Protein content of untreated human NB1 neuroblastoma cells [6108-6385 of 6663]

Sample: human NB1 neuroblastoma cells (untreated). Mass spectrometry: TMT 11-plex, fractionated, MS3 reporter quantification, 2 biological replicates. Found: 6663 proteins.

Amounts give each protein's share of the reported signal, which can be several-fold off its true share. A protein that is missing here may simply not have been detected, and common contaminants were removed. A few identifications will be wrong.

Rank,Gene name,Protein id,Protein,Amount (ppm)
6108,METTL15,A6NJ78,12S rRNA N(4)-cytidine methyltransferase METTL15,17
6109,PTPRF,P10586,Receptor-type tyrosine-protein phosphatase F,17
6110,RNF181,Q9P0P0,E3 ubiquitin-protein ligase RNF181,17
6111,NRBF2,Q96F24,Nuclear receptor-binding factor 2,17
6112,USP28,Q96RU2,Ubiquitin carboxyl-terminal hydrolase 28,17
6113,PLSCR1,O15162,Phospholipid scramblase 1,17
6114,KANSL2,Q9H9L4,KAT8 regulatory NSL complex subunit 2,17
6115,EYA4,O95677,Protein phosphatase EYA4,17
6116,ANGPTL2,Q9UKU9,Angiopoietin-related protein 2,17
6117,RABIF,P47224,Guanine nucleotide exchange factor MSS4,17
6118,NEDD4,P46934,E3 ubiquitin-protein ligase NEDD4,17
6119,PXMP4,Q9Y6I8,Peroxisomal membrane protein 4,17
6120,UXS1,Q8NBZ7,UDP-glucuronic acid decarboxylase 1,16
6121,GFOD1,Q9NXC2,Glucose-fructose oxidoreductase domain-containing protein 1,16
6122,COL6A2,P12110,Collagen alpha-2(VI) chain,16
6123,RPS27A,P62979,Ubiquitin-ribosomal protein eS31 fusion protein,16
6124,CLP1,Q92989,Polyribonucleotide 5'-hydroxyl-kinase Clp1,16
6125,MFSD1,Q9H3U5,Lysosomal dipeptide transporter MFSD1,16
6126,DCUN1D5,Q9BTE7,DCN1-like protein 5,16
6127,MRPS14,O60783,Small ribosomal subunit protein uS14m,16
6128,APAF1,O14727,Apoptotic protease-activating factor 1,16
6129,PNMA2,Q9UL42,Paraneoplastic antigen Ma2,16
6130,HAUS1,Q96CS2,HAUS augmin-like complex subunit 1,16
6131,GALC,P54803,Galactocerebrosidase,16
6132,FIS1,Q9Y3D6,Mitochondrial fission 1 protein,16
6133,ZCCHC7,Q8N3Z6,Zinc finger CCHC domain-containing protein 7,16
6134,CCDC59,Q9P031,Thyroid transcription factor 1-associated protein 26,16
6135,DOCK2,Q92608,Dedicator of cytokinesis protein 2,16
6136,GFER,P55789,FAD-linked sulfhydryl oxidase ALR,16
6137,UBL5,Q9BZL1,Ubiquitin-like protein 5,16
6138,NRAS,P01111,GTPase NRas,16
6139,SLC25A6,P12236,ADP/ATP translocase 3,16
6140,LRP6,O75581,Low-density lipoprotein receptor-related protein 6,16
6141,SLC16A2,P36021,Monocarboxylate transporter 8,16
6142,ARNT2,Q9HBZ2,Aryl hydrocarbon receptor nuclear translocator 2,16
6143,MID1,O15344,E3 ubiquitin-protein ligase Midline-1,16
6144,MRPL52,Q86TS9,Large ribosomal subunit protein mL52,16
6145,MBNL3,Q9NUK0,Muscleblind-like protein 3,16
6146,SPIRE1,Q08AE8,Protein spire homolog 1,16
6147,FNIP2,Q9P278,Folliculin-interacting protein 2,16
6148,FBXL12,Q9NXK8,F-box/LRR-repeat protein 12,16
6149,RNF168,Q8IYW5,E3 ubiquitin-protein ligase RNF168,16
6150,SELENOK,Q9Y6D0,Selenoprotein K,16
6151,DNASE2,O00115,Deoxyribonuclease-2-alpha,16
6152,MSL1,Q68DK7,Male-specific lethal 1 homolog,16
6153,TPRG1L,Q5T0D9,Tumor protein p63-regulated gene 1-like protein,16
6154,DERL2,Q9GZP9,Derlin-2,16
6155,POLR1F,Q3B726,DNA-directed RNA polymerase I subunit RPA43,16
6156,ZBTB7A,O95365,Zinc finger and BTB domain-containing protein 7A,16
6157,PRR11,Q96HE9,Proline-rich protein 11,16
6158,CENPI,Q92674,Centromere protein I,16
6159,FAM193B,Q96PV7,Protein FAM193B,16
6160,CGRRF1,Q99675,Cell growth regulator with RING finger domain protein 1,16
6161,SYNGR2,O43760,Synaptogyrin-2,16
6162,CEP76,Q8TAP6,Centrosomal protein of 76 kDa,16
6163,CCDC9B,Q6ZUT6,Coiled-coil domain-containing protein 9B,16
6164,CEP85,Q6P2H3,Centrosomal protein of 85 kDa,16
6165,TRAM1L1,Q8N609,Translocating chain-associated membrane protein 1-like 1,16
6166,MRPL34,Q9BQ48,Large ribosomal subunit protein bL34m,16
6167,HMX1,Q9NP08,Homeobox protein HMX1,16
6168,DIXDC1,Q155Q3,Dixin,16
6169,IGFBP4,P22692,Insulin-like growth factor-binding protein 4,16
6170,PHOX2B,Q99453,Paired mesoderm homeobox protein 2B,16
6171,MINK1,Q8N4C8,Misshapen-like kinase 1,16
6172,DOT1L,Q8TEK3,"Histone-lysine N-methyltransferase, H3 lysine-79 specific",16
6173,SRCIN1,Q9C0H9,SRC kinase signaling inhibitor 1,16
6174,ZWILCH,Q9H900,Protein zwilch homolog,16
6175,BCKDHB,P21953,"2-oxoisovalerate dehydrogenase subunit beta, mitochondrial",16
6176,ZFYVE16,Q7Z3T8,Zinc finger FYVE domain-containing protein 16,16
6177,PTPMT1,Q8WUK0,Phosphatidylglycerophosphatase and protein-tyrosine phosphatase 1,16
6178,SP110,Q9HB58,Sp110 nuclear body protein,16
6179,G6PC3,Q9BUM1,Glucose-6-phosphatase 3,16
6180,TICAM1,Q8IUC6,TIR domain-containing adapter molecule 1,16
6181,TBX2,Q13207,T-box transcription factor TBX2,15
6182,SNX33,Q8WV41,Sorting nexin-33,15
6183,OBI1,Q5W0B1,ORC ubiquitin ligase 1,15
6184,CCNL1,Q9UK58,Cyclin-L1,15
6185,R3HCC1L,Q7Z5L2,Coiled-coil domain-containing protein R3HCC1L,15
6186,RNF146,Q9NTX7,E3 ubiquitin-protein ligase RNF146,15
6187,FYTTD1,Q96QD9,UAP56-interacting factor,15
6188,CNNM1,Q9NRU3,Metal transporter CNNM1,15
6189,BTN3A2,P78410,Butyrophilin subfamily 3 member A2,15
6190,PPP1R3E,Q9H7J1,Protein phosphatase 1 regulatory subunit 3E,15
6191,CNTRL,Q7Z7A1,Centriolin,15
6192,NAA80,Q93015,N-alpha-acetyltransferase 80,15
6193,SNAPC3,Q92966,snRNA-activating protein complex subunit 3,15
6194,MMADHC,Q9H3L0,Cobalamin trafficking protein CblD,15
6195,MFSD5,Q6N075,Molybdate-anion transporter,15
6196,TCIRG1,Q13488,V-type proton ATPase 116 kDa subunit a 3,15
6197,CCNB2,O95067,G2/mitotic-specific cyclin-B2,15
6198,USP42,Q9H9J4,Ubiquitin carboxyl-terminal hydrolase 42,15
6199,TTC31,Q49AM3,Tetratricopeptide repeat protein 31,15
6200,KBTBD4,Q9NVX7,Kelch repeat and BTB domain-containing protein 4,15
6201,ADGRA3,Q8IWK6,Adhesion G protein-coupled receptor A3,15
6202,HSCB,Q8IWL3,Iron-sulfur cluster co-chaperone protein HscB,15
6203,AIG1,Q9NVV5,Androgen-induced gene 1 protein,15
6204,TSEN34,Q9BSV6,tRNA-splicing endonuclease subunit Sen34,15
6205,ABCB10,Q9NRK6,"ATP-binding cassette sub-family B member 10, mitochondrial",15
6206,APBA1,Q02410,Amyloid-beta A4 precursor protein-binding family A member 1,15
6207,TATDN3,Q17R31,Deoxyribonuclease TATDN3,15
6208,ZNF148,Q9UQR1,Zinc finger protein 148,15
6209,PARD6A,Q9NPB6,Partitioning defective 6 homolog alpha,15
6210,DGCR6L,Q9BY27,Protein DGCR6L,15
6211,APLP1,P51693,Amyloid beta precursor like protein 1,15
6212,BTBD10,Q9BSF8,BTB/POZ domain-containing protein 10,15
6213,PYGM,P11217,"Glycogen phosphorylase, muscle form",15
6214,PEX26,Q7Z412,Peroxisome assembly protein 26,15
6215,SLC30A6,Q6NXT4,Zinc transporter 6,15
6216,CLDND1,Q9NY35,Claudin domain-containing protein 1,15
6217,CACNA1B,Q00975,Voltage-dependent N-type calcium channel subunit alpha-1B,15
6218,KAT6B,Q8WYB5,Histone acetyltransferase KAT6B,15
6219,UBN1,Q9NPG3,Ubinuclein-1,15
6220,ZFYVE26,Q68DK2,Zinc finger FYVE domain-containing protein 26,15
6221,APBB1,O00213,Amyloid beta precursor protein binding family B member 1,15
6222,PTCD1,O75127,"Pentatricopeptide repeat-containing protein 1, mitochondrial",15
6223,ATAD3B,Q5T9A4,ATPase family AAA domain-containing protein 3B,15
6224,GOLGA7,Q7Z5G4,Golgin subfamily A member 7,15
6225,MAP3K11,Q16584,Mitogen-activated protein kinase kinase kinase 11,15
6226,ATP11A,P98196,Phospholipid-transporting ATPase IH,15
6227,SYNDIG1,Q9H7V2,Synapse differentiation-inducing gene protein 1,15
6228,TTC7B,Q86TV6,Tetratricopeptide repeat protein 7B,15
6229,MTHFD2L,Q9H903,"Bifunctional methylenetetrahydrofolate dehydrogenase/cyclohydrolase 2, mitochondrial",15
6230,ARHGAP11A,Q6P4F7,Rho GTPase-activating protein 11A,15
6231,ZDHHC17,Q8IUH5,Palmitoyltransferase ZDHHC17,15
6232,GCFC2,P16383,Intron Large complex component GCFC2,15
6233,ZNF121,P58317,Zinc finger protein 121,15
6234,RFX7,Q2KHR2,DNA-binding protein RFX7,15
6235,FAM241A,Q8N8J7,Uncharacterized protein FAM241A,15
6236,RAPGEF6,Q8TEU7,Rap guanine nucleotide exchange factor 6,15
6237,SUFU,Q9UMX1,Suppressor of fused homolog,15
6238,FOXRED2,Q8IWF2,FAD-dependent oxidoreductase domain-containing protein 2,15
6239,CUEDC1,Q9NWM3,CUE domain-containing protein 1,15
6240,COMMD1,Q8N668,COMM domain-containing protein 1,15
6241,SRD5A3,Q9H8P0,Polyprenal reductase,15
6242,PKMYT1,Q99640,Membrane-associated tyrosine- and threonine-specific cdc2-inhibitory kinase,15
6243,NME2,P22392,Nucleoside diphosphate kinase B,15
6244,ARHGEF28,Q8N1W1,Rho guanine nucleotide exchange factor 28,15
6245,MSANTD2,Q6P1R3,Myb/SANT-like DNA-binding domain-containing protein 2,15
6246,AJUBA,Q96IF1,LIM domain-containing protein ajuba,14
6247,ZFYVE21,Q9BQ24,Zinc finger FYVE domain-containing protein 21,14
6248,RFFL,Q8WZ73,E3 ubiquitin-protein ligase rififylin,14
6249,RBM38,Q9H0Z9,RNA-binding protein 38,14
6250,GORAB,Q5T7V8,RAB6-interacting golgin,14
6251,FHL2,Q14192,Four and a half LIM domains protein 2,14
6252,PRC1,O43663,Protein regulator of cytokinesis 1,14
6253,ZNF286A,Q9HBT8,Zinc finger protein 286A,14
6254,PPTC7,Q8NI37,Protein phosphatase PTC7 homolog,14
6255,DPH7,Q9BTV6,Diphthine methyltransferase,14
6256,SOCS2,O14508,Suppressor of cytokine signaling 2,14
6257,TMEM59,Q9BXS4,Transmembrane protein 59,14
6258,HDAC7,Q8WUI4,Histone deacetylase 7,14
6259,STK38,Q15208,Serine/threonine-protein kinase 38,14
6260,MOSPD3,O75425,Motile sperm domain-containing protein 3,14
6261,MSX2,P35548,Homeobox protein MSX-2,14
6262,UBAC1,Q9BSL1,Ubiquitin-associated domain-containing protein 1,14
6263,PNMA6A,P0CW24,Paraneoplastic antigen-like protein 6A,14
6264,NBR1,Q14596,Next to BRCA1 gene 1 protein,14
6265,SIRPA,P78324,Tyrosine-protein phosphatase non-receptor type substrate 1,14
6266,UHRF2,Q96PU4,E3 ubiquitin-protein ligase UHRF2,14
6267,MINDY1,Q8N5J2,Ubiquitin carboxyl-terminal hydrolase MINDY-1,14
6268,PAPOLG,Q9BWT3,Poly(A) polymerase gamma,14
6269,PLEKHA3,Q9HB20,Pleckstrin homology domain-containing family A member 3,14
6270,H2AC21,Q8IUE6,Histone H2A type 2-B,14
6271,MND1,Q9BWT6,Meiotic nuclear division protein 1 homolog,14
6272,POC5,Q8NA72,Centrosomal protein POC5,14
6273,PIP5K1C,O60331,Phosphatidylinositol 4-phosphate 5-kinase type-1 gamma,14
6274,CTNND2,Q9UQB3,Catenin delta-2,14
6275,STK3,Q13188,Serine/threonine-protein kinase 3,14
6276,ARID4A,P29374,AT-rich interactive domain-containing protein 4A,14
6277,SOX5,P35711,Transcription factor SOX-5,14
6278,SPPL2B,Q8TCT7,Signal peptide peptidase-like 2B,14
6279,PI4K2B,Q8TCG2,Phosphatidylinositol 4-kinase type 2-beta,14
6280,FBXO11,Q86XK2,F-box only protein 11,14
6281,SMIM7,Q9BQ49,Small integral membrane protein 7,14
6282,FAM219B,Q5XKK7,Protein FAM219B,14
6283,EPB41L4A,Q9HCS5,Band 4.1-like protein 4A,14
6284,RAB3D,O95716,Ras-related protein Rab-3D,14
6285,MYSM1,Q5VVJ2,Deubiquitinase MYSM1,14
6286,CELSR2,Q9HCU4,Cadherin EGF LAG seven-pass G-type receptor 2,14
6287,SMTN,P53814,Smoothelin,14
6288,HAPSTR1,Q14CZ0,HUWE1-associated protein modifying stress responses 1,14
6289,RADIL,Q96JH8,Ras-associating and dilute domain-containing protein,14
6290,NFU1,Q9UMS0,"NFU1 iron-sulfur cluster scaffold homolog, mitochondrial",14
6291,FAM171A1,Q5VUB5,Protein FAM171A1,14
6292,IGF2BP1,Q9NZI8,Insulin-like growth factor 2 mRNA-binding protein 1,14
6293,STK32C,Q86UX6,Serine/threonine-protein kinase 32C,14
6294,NFATC4,Q14934,"Nuclear factor of activated T-cells, cytoplasmic 4",14
6295,SSH1,Q8WYL5,Protein phosphatase Slingshot homolog 1,14
6296,FEV,Q99581,Protein FEV,14
6297,SLC16A3,O15427,Monocarboxylate transporter 4,14
6298,TBC1D22B,Q9NU19,TBC1 domain family member 22B,14
6299,ZNF668,Q96K58,Zinc finger protein 668,14
6300,TLE5,Q08117,TLE family member 5,14
6301,NOCT,Q9UK39,Nocturnin,14
6302,TRAPPC1,Q9Y5R8,Trafficking protein particle complex subunit 1,14
6303,MAP3K3,Q99759,Mitogen-activated protein kinase kinase kinase 3,14
6304,HHAT,Q5VTY9,Protein-cysteine N-palmitoyltransferase HHAT,14
6305,ARAP1,Q96P48,"Arf-GAP with Rho-GAP domain, ANK repeat and PH domain-containing protein 1",14
6306,SHB,Q15464,SH2 domain-containing adapter protein B,13
6307,MAN1C1,Q9NR34,"Mannosyl-oligosaccharide 1,2-alpha-mannosidase IC",13
6308,MED20,Q9H944,Mediator of RNA polymerase II transcription subunit 20,13
6309,TTC21B,Q7Z4L5,Tetratricopeptide repeat protein 21B,13
6310,PGS1,Q32NB8,"CDP-diacylglycerol--glycerol-3-phosphate 3-phosphatidyltransferase, mitochondrial",13
6311,RICTOR,Q6R327,Rapamycin-insensitive companion of mTOR,13
6312,CAMK1,Q14012,Calcium/calmodulin-dependent protein kinase type 1,13
6313,FAM32A,Q9Y421,Protein FAM32A,13
6314,PIEZO1,Q92508,Piezo-type mechanosensitive ion channel component 1,13
6315,ASAP2,O43150,"Arf-GAP with SH3 domain, ANK repeat and PH domain-containing protein 2",13
6316,LYST,Q99698,Lysosomal-trafficking regulator,13
6317,GNB1L,Q9BYB4,Guanine nucleotide-binding protein subunit beta-like protein 1,13
6318,SEPHS2,Q99611,"Selenide, water dikinase 2",13
6319,NRSN2,Q9GZP1,Neurensin-2,13
6320,TMEM175,Q9BSA9,Endosomal/lysosomal proton channel TMEM175,13
6321,SECISBP2,Q96T21,Selenocysteine insertion sequence-binding protein 2,13
6322,PALM2AKAP2,Q9Y2D5,PALM2-AKAP2 fusion protein,13
6323,GNAZ,P19086,Guanine nucleotide-binding protein G(z) subunit alpha,13
6324,POLL,Q9UGP5,DNA polymerase lambda,13
6325,TAF5,Q15542,Transcription initiation factor TFIID subunit 5,13
6326,DGKI,O75912,Diacylglycerol kinase iota,13
6327,DISP2,A7MBM2,Protein dispatched homolog 2,13
6328,CENPU,Q71F23,Centromere protein U,13
6329,ZNF384,Q8TF68,Zinc finger protein 384,13
6330,CBX6,O95503,Chromobox protein homolog 6,13
6331,EIF2AK3,Q9NZJ5,Eukaryotic translation initiation factor 2-alpha kinase 3,13
6332,RFX2,P48378,DNA-binding protein RFX2,13
6333,EI24,O14681,Etoposide-induced protein 2.4 homolog,13
6334,COA5,Q86WW8,Cytochrome c oxidase assembly factor 5,13
6335,ABCC5,O15440,ATP-binding cassette sub-family C member 5,13
6336,RIMS2,Q9UQ26,Regulating synaptic membrane exocytosis protein 2,13
6337,ADCY7,P51828,Adenylate cyclase type 7,13
6338,MBTPS1,Q14703,Membrane-bound transcription factor site-1 protease,13
6339,ORC1,Q13415,Origin recognition complex subunit 1,13
6340,CUTC,Q9NTM9,Copper homeostasis protein cutC homolog,13
6341,PRAG1,Q86YV5,Inactive tyrosine-protein kinase PRAG1,13
6342,CELF5,Q8N6W0,CUGBP Elav-like family member 5,13
6343,TRPT1,Q86TN4,tRNA 2'-phosphotransferase 1,13
6344,CENPQ,Q7L2Z9,Centromere protein Q,13
6345,AMMECR1,Q9Y4X0,Nuclear protein AMMECR1,13
6346,NFKBIA,P25963,NF-kappa-B inhibitor alpha,13
6347,FAXC,Q5TGI0,Failed axon connections homolog,12
6348,INTS5,Q6P9B9,Integrator complex subunit 5,12
6349,SS18,Q15532,Protein SSXT,12
6350,CYP7B1,O75881,Cytochrome P450 7B1,12
6351,TRIM67,Q6ZTA4,Tripartite motif-containing protein 67,12
6352,LIN7A,O14910,Protein lin-7 homolog A,12
6353,CDK16,Q00536,Cyclin-dependent kinase 16,12
6354,EXOSC5,Q9NQT4,Exosome complex component RRP46,12
6355,ATXN7L3B,Q96GX2,Ataxin-7-like protein 3B,12
6356,MCL1,Q07820,Induced myeloid leukemia cell differentiation protein Mcl-1,12
6357,RAPGEF2,Q9Y4G8,Rap guanine nucleotide exchange factor 2,12
6358,SAMD11,Q96NU1,Sterile alpha motif domain-containing protein 11,12
6359,KLHL21,Q9UJP4,Kelch-like protein 21,12
6360,PPP2R3C,Q969Q6,Serine/threonine-protein phosphatase 2A regulatory subunit B'' subunit gamma,12
6361,ZC3H6,P61129,Zinc finger CCCH domain-containing protein 6,12
6362,RBMX2,Q9Y388,"RNA-binding motif protein, X-linked 2",12
6363,AMER3,Q8N944,APC membrane recruitment protein 3,12
6364,TIGD1,Q96MW7,Tigger transposable element-derived protein 1,12
6365,PCDH8,O95206,Protocadherin-8,12
6366,SBF2,Q86WG5,Myotubularin-related protein 13,12
6367,PAFAH2,Q99487,"Platelet-activating factor acetylhydrolase 2, cytoplasmic",12
6368,CNOT6,Q9ULM6,CCR4-NOT transcription complex subunit 6,12
6369,ISL2,Q96A47,Insulin gene enhancer protein ISL-2,12
6370,RPS6KB1,P23443,Ribosomal protein S6 kinase beta-1,12
6371,ZNF845,Q96IR2,Zinc finger protein 845,12
6372,ZNF597,Q96LX8,Zinc finger protein 597,12
6373,PAK3,O75914,Serine/threonine-protein kinase PAK 3,12
6374,FBRS,Q9HAH7,Probable fibrosin-1,12
6375,KIFC3,Q9BVG8,Kinesin-like protein KIFC3,12
6376,MOB3A,Q96BX8,MOB kinase activator 3A,12
6377,SNAPC4,Q5SXM2,snRNA-activating protein complex subunit 4,12
6378,FNTB,P49356,Protein farnesyltransferase subunit beta,12
6379,SLC37A4,O43826,Glucose-6-phosphate exchanger SLC37A4,12
6380,MPP3,Q13368,MAGUK p55 subfamily member 3,12
6381,SYNGR3,O43761,Synaptogyrin-3,12
6382,ELF1,P32519,ETS-related transcription factor Elf-1,12
6383,MTARC2,Q969Z3,Mitochondrial amidoxime reducing component 2,12
6384,CHTF8,P0CG13,Chromosome transmission fidelity protein 8 homolog,12
6385,YES1,P07947,Tyrosine-protein kinase Yes,12